## MGAL_10B054127 W2 domain-containing protein in Mytilus galloprovincialis

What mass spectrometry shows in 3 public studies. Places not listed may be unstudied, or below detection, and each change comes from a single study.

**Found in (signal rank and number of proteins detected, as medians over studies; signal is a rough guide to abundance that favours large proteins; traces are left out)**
- gill; #1000 of 3600 (1 study)
- hemocytes; #700 of 1100 (1 study)
- oocytes; #1400 of 2700 (1 study)